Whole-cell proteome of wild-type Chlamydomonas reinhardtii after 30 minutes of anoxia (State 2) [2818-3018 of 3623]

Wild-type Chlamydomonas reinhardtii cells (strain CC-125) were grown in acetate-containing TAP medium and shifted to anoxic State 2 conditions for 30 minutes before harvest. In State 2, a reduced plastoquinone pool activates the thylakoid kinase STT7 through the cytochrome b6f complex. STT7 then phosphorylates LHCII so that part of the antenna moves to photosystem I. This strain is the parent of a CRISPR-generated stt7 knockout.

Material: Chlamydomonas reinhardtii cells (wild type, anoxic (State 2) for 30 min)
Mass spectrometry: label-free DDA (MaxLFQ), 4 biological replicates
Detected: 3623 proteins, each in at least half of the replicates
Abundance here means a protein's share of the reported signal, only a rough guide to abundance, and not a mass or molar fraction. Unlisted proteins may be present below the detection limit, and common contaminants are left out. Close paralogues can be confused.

2818. CHLRE_12g527050v5 – __unknown protein__ aka Cre12.g527050_4532.1 aka Cre12.g527050_4532.2: 13 ppm
2819. CHLRE_03g176350v5 – PLAP5 plastid lipid associated protein: 13 ppm
2820. CHLRE_13g591951v5 – __unknown protein__ aka Cre13.g591951_4532.1: 13 ppm
2821. CHLRE_06g277200v5 – BIO1 Diaminopelargonic acid synthase aka Cre06.g277200_4532.1: 13 ppm
2822. CHLRE_07g351000v5 – Protein with WW and FF domains: 13 ppm
2823. CHLRE_12g535350v5 – __unknown protein__ aka Cre12.g535350_4532.1: 13 ppm
2824. CHLRE_12g538000v5 – EZY5 Early zygote expressed protein: 13 ppm
2825. Cre16.g676150.t1.2 – MSD3 Mn superoxide dismutase aka Cre16.g676150_4532.1: 13 ppm
2826. CHLRE_12g560450v5 – __unknown protein__ aka Cre12.g560450_4532.1: 13 ppm
2827. CHLRE_13g607450v5 – DAK1 Dihydroxyacetone kinase aka Cre13.g607450_4532.1: 13 ppm
2828. CHLRE_02g147100v5 – FAP265 Flagellar Associated Protein 265: 13 ppm
2829. CHLRE_03g158950v5 – __unknown protein__ aka Cre03.g158950_4532.1: 13 ppm
2830. CHLRE_02g098850v5 – NTR2 NADPH dependent thioredoxin reductase aka Cre02.g098850_4532.1: 13 ppm
2831. CHLRE_10g434300v5 – __unknown protein__ aka Cre10.g434300_4532.1: 13 ppm
2832. CHLRE_13g588700v5 – __unknown protein__ aka Cre13.g588700_4532.2: 13 ppm
2833. CHLRE_02g098150v5 – XYK1 Xylulose kinase: 13 ppm, found in 3 of 4
2834. Cre01.g800050_4532.1 – __unknown protein__: 13 ppm
2835. CHLRE_12g542950v5 – CGL137 Conserved in the Green Lineage aka NUP54 aka Cre12.g542950_4532.2: 13 ppm
2836. CHLRE_01g044700v5 – Glutathione S-transferase: 13 ppm
2837. CHLRE_03g149950v5 – __unknown protein__ aka Cre03.g149950_4532.1: 13 ppm, found in 3 of 4
2838. CHLRE_12g486550v5 – __unknown protein__ aka Cre12.g486550_4532.1 aka Cre12.g486550_4532.2: 13 ppm
2839. CHLRE_08g383650v5 – __unknown protein__ aka NUP85 aka Cre08.g383650_4532.1: 13 ppm
2840. CHLRE_12g561500v5 – __unknown protein__ aka Cre12.g561500_4532.2: 13 ppm
2841. Cre05.g245450.t1.2 – COQ5A Ubiquinone/menaquinone biosynthesis methyltransferase aka Cre05.g245450_4532.1: 13 ppm
2842. CHLRE_09g398650v5 – __unknown protein__ aka Cre09.g398650_4532.1: 13 ppm
2843. CHLRE_01g068742v5 – __unknown protein__ aka Cre01.g068742_4532.1: 13 ppm
2844. CHLRE_07g313450v5 – __unknown protein__ aka Cre07.g313450_4532.2: 12 ppm
2845. CHLRE_02g075400v5 – __unknown protein__: 12 ppm
2846. CHLRE_14g629550v5 – __unknown protein__: 12 ppm
2847. Q39592 – Dynein 16 kDa light chain, flagellar outer arm: 12 ppm
2848. CHLRE_10g442400v5 – __unknown protein__ aka Cre10.g442400_4532.1: 12 ppm
2849. CHLRE_06g305750v5 – __unknown protein__ aka Cre06.g305750_4532.1: 12 ppm, found in 3 of 4
2850. CHLRE_16g658075v5 – __unknown protein__: 12 ppm
2851. CHLRE_14g629000v5 – Nucleotide-diphospho-sugar transferase domain-containing protein: 12 ppm
2852. CHLRE_16g657850v5 – SEC63 ER-targeted preprotein translocase subunit aka Cre16.g657850_4532.1: 12 ppm
2853. CHLRE_16g672150v5 – __unknown protein__: 12 ppm
2854. CHLRE_16g677250v5 – TEH5 Thioesterase-like protein aka Cre16.g677250_4532.1: 12 ppm, found in 2 of 4
2855. CHLRE_12g501150v5 – MLT2 Multi eye protein 2 aka Cre12.g501150_4532.1: 12 ppm
2856. CHLRE_01g049132v5 – __unknown protein__ aka Cre01.g049132_4532.1 aka Cre01.g049132.t1.2 aka Cre01.g049132_4532.2: 12 ppm
2857. CHLRE_14g611950v5 – __unknown protein__ aka Cre14.g611950_4532.1 aka Cre14.g611950_4532.2: 12 ppm
2858. CHLRE_10g418950v5 – KIN10-2 Kinesin motor protein aka KIN10B aka Cre10.g418950_4532.1: 12 ppm
2859. CHLRE_03g190281v5 – __unknown protein__: 12 ppm, found in 3 of 4
2860. CHLRE_12g495250v5 – FAP31 TPR-Repeat Flagellar Associated Protein 31: 12 ppm
2861. CHLRE_09g396450v5 – APT3 Acid phosphatase aka Cre09.g396450_4532.1: 12 ppm
2862. CHLRE_16g664700v5 – SHY1 Cytochrome c oxidase assembly protein, Surfeit 1-like protein aka Cre16.g664700_4532.1: 12 ppm
2863. Cre17.g707950.t1.2 – HEP2 Hsp70 escorting protein 2 aka Cre17.g707950_4532.1: 12 ppm
2864. CHLRE_03g200543v5 – MCP15 Mitochondrial substrate carrier protein aka Cre03.g200543_4532.1 aka Cre03.g200543_4532.2: 12 ppm
2865. CHLRE_06g306400v5 – __unknown protein__: 12 ppm
2866. CHLRE_09g401330v5 – __unknown protein__: 12 ppm
2867. CHLRE_06g259800v5 – CWC22 Cwc22 pre-mRNA splicing factor: 12 ppm
2868. CHLRE_01g057061v5 – __unknown protein__ aka Cre01.g057061_4532.1: 12 ppm
2869. CHLRE_03g145127v5 – DHC13 Outer Arm Dynein Heavy Chain alpha aka Cre03.g145127_4532.1: 12 ppm
2870. CHLRE_05g234050v5 – __unknown protein__: 12 ppm
2871. CHLRE_01g028900v5 – __unknown protein__ aka Cre01.g028900_4532.1: 12 ppm
2872. CHLRE_08g381800v5 – __unknown protein__ aka Cre08.g381800_4532.1 aka Cre08.g381800_4532.2: 12 ppm
2873. CHLRE_01g047265v5 – PHC52 Pherophorin-chlamydomonas homolog 52 aka Cre01.g047265_4532.1: 12 ppm
2874. CHLRE_12g512550v5 – __unknown protein__ aka Cre12.g512550_4532.1: 12 ppm
2875. CHLRE_17g722800v5 – MPPA1 Mitochondrial processing peptidase alpha subunit aka Cre17.g722800_4532.1: 12 ppm
2876. CHLRE_09g416500v5 – CGL151 Conserved in the Green Lineage aka Cre09.g416500_4532.1: 12 ppm
2877. CHLRE_11g480800v5 – __unknown protein__ aka Cre11.g480800_4532.1: 12 ppm
2878. CHLRE_01g031050v5 – __unknown protein__ aka Cre01.g031050_4532.1 aka Cre01.g031050.t2.1: 12 ppm
2879. CHLRE_09g393050v5 – Protein-/Histone-arginine N-methyltransferase: 12 ppm
2880. CHLRE_10g421850v5 – __unknown protein__ aka Cre10.g421850_4532.1: 12 ppm
2881. CHLRE_01g051950v5 – ASP2 Pepsin-type aspartyl protease: 12 ppm
2882. CHLRE_16g676400v5 – HEL63 DEAD/DEAH box helicase aka Cre16.g676400_4532.1: 11 ppm
2883. CHLRE_03g170200v5 – __unknown protein__ aka Cre03.g170200_4532.1: 11 ppm
2884. CHLRE_13g566150v5 – RMR1 Putative RNA 2'-O ribose methyltransferase aka Cre13.g566150_4532.1: 11 ppm
2885. CHLRE_10g453900v5 – CYN71 Cyclophilin aka Cre10.g453900_4532.1 aka Cre10.g453900_4532.4 aka Cre10.g453900_4532.2 aka Cre10.g453900_4532.3: 11 ppm
2886. CHLRE_10g443850v5 – __unknown protein__ aka Cre10.g443850_4532.1: 11 ppm
2887. CHLRE_02g107050v5 – DHC5 Axonemal Dynein Heavy Chain 5 aka Cre02.g107050_4532.1: 11 ppm
2888. CHLRE_09g398067v5 – FKB62 Peptidyl-prolyl cis-trans isomerase, FKBP-type aka Cre09.g398067_4532.1 aka Cre09.g398067_4532.2: 11 ppm
2889. CHLRE_12g490250v5 – __unknown protein__ aka Cre12.g490250_4532.2: 11 ppm, found in 3 of 4
2890. CHLRE_03g162150v5 – __unknown protein__ aka Cre03.g162150_4532.1 aka Cre03.g162150_4532.2: 11 ppm
2891. CHLRE_02g095850v5 – __unknown protein__ aka Cre02.g095850_4532.1: 11 ppm
2892. CHLRE_12g493550v5 – THK3 Thymidine kinase aka Cre12.g493550_4532.1: 11 ppm
2893. CHLRE_10g418500v5 – __unknown protein__ aka Cre10.g418500_4532.1: 11 ppm
2894. CHLRE_09g389356v5 – __unknown protein__ aka Cre09.g389356_4532.2: 11 ppm
2895. CHLRE_03g149650v5 – CCD1 related to carotenoid 9,10-9',10' cleavage dioxygenase aka Cre03.g149650_4532.1: 11 ppm
2896. CHLRE_10g439700v5 – CGL28 conserved expressed putative RNA binding protein aka Cre10.g439700_4532.1: 11 ppm
2897. CHLRE_14g624500v5 – RRP46 Exosome complex exonuclease component: 11 ppm
2898. CHLRE_02g094450v5 – PHC38 Pherophorin-chlamydomonas homolog 38: 11 ppm
2899. CHLRE_17g731350v5 – Short-chain dehydrogenase/reductase: 11 ppm
2900. CHLRE_04g215800v5 – __unknown protein__: 11 ppm, found in 3 of 4
2901. CHLRE_10g432000v5 – DDB1 UV-damaged DNA binding complex subunit 1 protein aka Cre10.g432000_4532.1: 11 ppm
2902. CHLRE_10g430450v5 – __unknown protein__: 11 ppm
2903. CHLRE_03g205800v5 – __unknown protein__ aka Cre03.g205800_4532.1: 11 ppm
2904. CHLRE_01g011750v5 – __unknown protein__ aka Cre01.g011750_4532.1: 11 ppm
2905. CHLRE_17g717100v5 – __unknown protein__ aka Cre17.g717100_4532.1 aka Cre17.g717100.t2.1 aka Cre17.g717100_4532.2: 11 ppm
2906. CHLRE_08g362000v5 – FAP72 Flagellar Associated Membrane Protein 72: 11 ppm
2907. CHLRE_12g542800v5 – RPC2 DNA-directed RNA polymerase III, subunit 2 aka Cre12.g542800_4532.1: 11 ppm
2908. CHLRE_12g486400v5 – __unknown protein__ aka Cre12.g486400_4532.1: 11 ppm
2909. CHLRE_11g467702v5 – __unknown protein__: 11 ppm
2910. CHLRE_13g575750v5 – __unknown protein__ aka Cre13.g575750_4532.2: 11 ppm
2911. CHLRE_11g468700v5 – CPLD65 Conserved in the Plant Lineage and Diatoms: 11 ppm
2912. CHLRE_10g444550v5 – SPP1A Signal peptide peptidase aka Cre10.g444550_4532.1: 11 ppm
2913. Cre49.g802233_4532.1 – __unknown protein__: 11 ppm, found in 3 of 4
2914. Cre10.g465250.t1.2 – RSP11 Radial Spoke Protein 11 aka Cre10.g465250_4532.1: 11 ppm
2915. CHLRE_01g020400v5 – __unknown protein__ aka Cre01.g020400_4532.1: 11 ppm
2916. CHLRE_13g590300v5 – CMPK1 Uridine kinase: 11 ppm
2917. CHLRE_09g401923v5 – __unknown protein__ aka POB6 aka Cre09.g401923_4532.1: 11 ppm
2918. CHLRE_14g611517v5 – __unknown protein__: 11 ppm
2919. CHLRE_17g738200v5 – __unknown protein__: 11 ppm
2920. CHLRE_02g099300v5 – Uncharacterized protein: 11 ppm
2921. CHLRE_13g582350v5 – __unknown protein__ aka UBA5 aka Cre13.g582350_4532.1: 11 ppm
2922. CHLRE_16g665550v5 – __unknown protein__ aka Cre16.g665550_4532.2 aka Cre16.g665550.t2.1: 11 ppm
2923. Cre13.g801543_4532.1 – __unknown protein__: 11 ppm
2924. CHLRE_09g392655v5 – __unknown protein__ aka Cre09.g392655_4532.3: 11 ppm
2925. CHLRE_01g012450v5 – __unknown protein__ aka Cre01.g012450_4532.1: 11 ppm
2926. Cre02.g106400.t1.1 – PDAT1 Lecithin:cholesterol acyltransferase aka Cre02.g106400_4532.1: 11 ppm, found in 3 of 4
2927. CHLRE_09g413750v5 – Putative aminotransferase aka Cre09.g413750_4532.1: 10 ppm, found in 3 of 4
2928. CHLRE_09g407250v5 – FAP270 Flagellar Associated Protein 270 aka Cre09.g407250_4532.2 aka Cre09.g407250.t2.1: 10 ppm
2929. CHLRE_06g292000v5 – __unknown protein__ aka Cre06.g292000_4532.1: 10 ppm
2930. CHLRE_09g386912v5 – __unknown protein__ aka DGTT2 aka Cre09.g386912_4532.1: 10 ppm
2931. CHLRE_17g744997v5 – FAD dependent oxidoreductase: 10 ppm
2932. CHLRE_06g278126v5 – __unknown protein__: 10 ppm
2933. CHLRE_06g287250v5 – COG4 Component of oligomeric golgi complex aka Cre06.g287250_4532.1: 10 ppm, found in 2 of 4
2934. CHLRE_02g118750v5 – __unknown protein__: 10 ppm
2935. CHLRE_03g203750v5 – COG3 Component of oligomeric golgi complex aka Cre03.g203750_4532.1: 10 ppm
2936. CHLRE_01g061442v5 – __unknown protein__ aka Cre01.g061442_4532.1: 10 ppm
2937. CHLRE_12g497650v5 – Thymocyte nuclear protein 1: 10 ppm, found in 3 of 4
2938. CHLRE_13g571300v5 – __unknown protein__: 10 ppm, found in 3 of 4
2939. CHLRE_03g192550v5 – RAD50 DNA repair protein aka Cre03.g192550_4532.1: 10 ppm, found in 3 of 4
2940. CHLRE_05g248000v5 – CGL29 Conserved in the Green Lineage aka LESV1 aka Cre05.g248000_4532.1: 10 ppm
2941. CHLRE_16g693203v5 – __unknown protein__: 10 ppm
2942. CHLRE_06g291600v5 – ETK1 Ethanolamine kinase aka Cre06.g291600_4532.1: 10 ppm
2943. CHLRE_17g737100v5 – FAP127 Flagellar Associated Protein 127 aka Cre17.g737100_4532.1: 10 ppm
2944. CHLRE_02g092500v5 – UPF1 UPF1-like RNA helicase, NMD protein aka Cre02.g092500_4532.2: 10 ppm
2945. CHLRE_08g371957v5 – RAPTOR1 Regulatory-associated protein of TOR: 10 ppm
2946. CHLRE_12g503600v5 – Leucine-Rich Repeat Protein aka Cre12.g503600_4532.1: 10 ppm
2947. CHLRE_02g107750v5 – PCD1 Polyketide cyclase/dehydrase aka Cre02.g107750_4532.1: 10 ppm
2948. CHLRE_14g625850v5 – MMP32 Matrix metalloproteinase: 10 ppm
2949. CHLRE_11g467739v5 – IFT54 Intraflagellar Transport Protein 54: 10 ppm
2950. CHLRE_17g713850v5 – SAT2 Serine O-acetyl transferase aka Cre17.g713850_4532.1: 10 ppm
2951. CHLRE_10g438200v5 – __unknown protein__ aka Cre10.g438200_4532.1: 10 ppm
2952. CHLRE_03g157300v5 – CAF1 CCR4-associated factor: 10 ppm
2953. CHLRE_08g358900v5 – __unknown protein__ aka Cre08.g358900_4532.1: 10 ppm
2954. CHLRE_16g656150v5 – __unknown protein__ aka Cre16.g656150_4532.1: 10 ppm
2955. CHLRE_12g517000v5 – MAPKKK7 Mitogen-Activated Protein Kinase Kinase Kinase: 10 ppm, found in 3 of 4
2956. Cre04.g218800.t1.1 – THB3 Truncated hemoglobin aka Cre04.g218800_4532.1: 10 ppm, found in 3 of 4
2957. CHLRE_12g502250v5 – PLAP4 Plastid lipid associated protein aka Cre12.g502250_4532.1: 10 ppm
2958. CHLRE_17g734644v5 – SQE1 Squalene epoxidase aka Cre17.g734644_4532.1 aka Cre17.g734644_4532.2: 10 ppm
2959. CHLRE_03g210513v5 – __unknown protein__ aka Cre03.g210513_4532.1: 10 ppm
2960. CHLRE_05g234100v5 – CYP745A1 Cytochrome P450, CYP197 superfamily aka Cre05.g234100_4532.1: 10 ppm
2961. CHLRE_16g655600v5 – __unknown protein__ aka Cre16.g655600_4532.1: 10 ppm
2962. CHLRE_16g647534v5 – NRX4 Nucleoredoxin aka Cre16.g647534_4532.1: 9.9 ppm
2963. IFT57 – Intraflagellar transport protein 57: 9.9 ppm
2964. CHLRE_13g586200v5 – __unknown protein__: 9.9 ppm
2965. CHLRE_01g032000v5 – __unknown protein__ aka Cre01.g032000_4532.1: 9.9 ppm
2966. FEN1 – Flap endonuclease 1: 9.9 ppm, found in 3 of 4
2967. CHLRE_06g278147v5 – __unknown protein__ aka Cre06.g278147_4532.1: 9.8 ppm
2968. CHLRE_06g288350v5 – __unknown protein__ aka Cre06.g288350_4532.1: 9.8 ppm, found in 3 of 4
2969. CHLRE_03g165700v5 – PDC3 Pyruvate decarboxylase aka Cre03.g165700_4532.3 aka Cre03.g165700_4532.2: 9.8 ppm, found in 3 of 4
2970. CHLRE_16g688302v5 – __unknown protein__ aka Cre16.g688302_4532.1: 9.8 ppm
2971. CHLRE_07g337300v5 – STD1 Dual-Specificity Tyrosine-Regulated Protein Kinase involved in starch degradation: 9.8 ppm
2972. CHLRE_11g474950v5 – __unknown protein__: 9.8 ppm
2973. CHLRE_12g556100v5 – SPAG1 Dynein assembly factor SPAG1 aka Cre12.g556100_4532.1: 9.8 ppm
2974. CHLRE_12g547050v5 – __unknown protein__: 9.7 ppm
2975. CHLRE_07g352400v5 – Inositol polyphosphate related phosphatase: 9.7 ppm
2976. CHLRE_12g538150v5 – __unknown protein__ aka Cre12.g538150_4532.1: 9.7 ppm
2977. CHLRE_04g217935v5 – __unknown protein__: 9.6 ppm
2978. CHLRE_10g456250v5 – TRX25 Thioredoxin M4, chloroplastic aka Cre10.g456250_4532.1: 9.6 ppm, found in 2 of 4
2979. CHLRE_06g278175v5 – __unknown protein__: 9.6 ppm
2980. CHLRE_01g018850v5 – Exonuclease-Endonuclease-Phosphatase superfamily protein aka Cre01.g018850_4532.1: 9.6 ppm
2981. CHLRE_06g305000v5 – Conserved WD40-repeat Protein aka Cre06.g305000_4532.1 aka Cre06.g305000_4532.2: 9.6 ppm, found in 3 of 4
2982. CHLRE_03g188550v5 – HEL20 DEAD/DEAH box helicase aka Cre03.g188550_4532.1: 9.6 ppm
2983. CHLRE_17g720500v5 – __unknown protein__ aka Cre17.g720500_4532.2: 9.5 ppm
2984. CHLRE_03g204150v5 – IFT80 Intraflagellar transport protein 80 aka Cre03.g204150_4532.1 aka Cre03.g204150_4532.2: 9.5 ppm
2985. CHLRE_01g012300v5 – __unknown protein__ aka Cre01.g012300_4532.1: 9.5 ppm
2986. CHLRE_09g402997v5 – Putative rRNA processing factor: 9.5 ppm
2987. Cre03.g800413_4532.1 – __unknown protein__: 9.5 ppm
2988. CHLRE_17g702800v5 – __unknown protein__ aka Cre17.g702800_4532.1: 9.5 ppm
2989. CHLRE_04g213450v5 – VPS2A Subunit of the ESCRT-III complex aka Cre04.g213450_4532.2: 9.5 ppm
2990. CHLRE_05g244236v5 – __unknown protein__ aka Cre05.g244236_4532.1: 9.5 ppm
2991. CHLRE_01g050050v5 – GUM1 Putative guanidinoacetate N-methyltransferase aka Cre01.g050050_4532.1: 9.5 ppm
2992. CHLRE_12g549150v5 – __unknown protein__: 9.4 ppm
2993. CHLRE_06g267700v5 – SPP1B Signal peptide peptidase aka Cre06.g267700_4532.1: 9.4 ppm
2994. CHLRE_06g270700v5 – __unknown protein__: 9.4 ppm, found in 2 of 4
2995. CHLRE_06g291550v5 – __unknown protein__ aka Cre06.g291550_4532.1: 9.4 ppm, found in 3 of 4
2996. CHLRE_09g399326v5 – MCP3 Mitochondrial substrate carrier protein aka Cre09.g399326_4532.1: 9.4 ppm
2997. CHLRE_01g053500v5 – __unknown protein__ aka Cre01.g053500_4532.1: 9.4 ppm
2998. CHLRE_15g637282v5 – __unknown protein__: 9.3 ppm, found in 3 of 4
2999. CHLRE_17g745147v5 – __unknown protein__ aka Cre17.g745147_4532.1: 9.3 ppm
3000. CHLRE_03g178500v5 – RIB43 Flagellar protofilament ribbon protein 43: 9.2 ppm
3001. CHLRE_06g304400v5 – SOUL heme-binding protein: 9.2 ppm
3002. CHLRE_04g221550v5 – FAD-dependent oxidoreductase aka CVDE1 aka Cre04.g221550_4532.1: 9.2 ppm
3003. CHLRE_07g347250v5 – FIP37B FKBP12 interacting protein aka Cre07.g347250_4532.1: 9.2 ppm
3004. CHLRE_09g395362v5 – __unknown protein__ aka Cre09.g395362_4532.1: 9.1 ppm
3005. CHLRE_01g010700v5 – SYP2 Endosomal Qa-SNARE protein, Syntaxin7/Syx7/Pep12/Syp2-family (Qa.III.b) aka Cre01.g010700_4532.1: 9.1 ppm
3006. CHLRE_02g094350v5 – Importin Alpha 1b aka Cre02.g094350_4532.2: 9.1 ppm
3007. CHLRE_07g328050v5 – __unknown protein__ aka Cre07.g328050_4532.1: 9.1 ppm, found in 3 of 4
3008. CHLRE_12g487400v5 – __unknown protein__ aka Cre12.g487400_4532.1: 9.1 ppm
3009. CHLRE_01g002950v5 – __unknown protein__: 9.1 ppm
3010. CHLRE_06g252100v5 – __unknown protein__: 9 ppm
3011. CHLRE_01g012500v5 – Similar to Prenylated Rab Acceptor Protein aka Cre01.g012500_4532.1: 9 ppm
3012. CHLRE_06g288750v5 – CBP20 Nuclear RNA cap-binding protein: 9 ppm
3013. CHLRE_08g362750v5 – __unknown protein__ aka Cre08.g362750_4532.1: 8.9 ppm
3014. CHLRE_10g434600v5 – FAP148 Cation Channel Domain Flagellar Associated Protein 148 aka Cre10.g434600_4532.1: 8.9 ppm
3015. CHLRE_19g750597v5 – Conserved Serine/Threonine Protein Kinase: 8.9 ppm
3016. CHLRE_12g553050v5 – __unknown protein__ aka NUP53 aka Cre12.g553050_4532.1: 8.9 ppm
3017. CHLRE_01g055416v5 – __unknown protein__ aka Cre01.g055416_4532.2: 8.9 ppm
3018. CHLRE_17g732350v5 – GOX4 Glyoxal oxidase 4 aka Cre17.g732350.t1.1: 8.9 ppm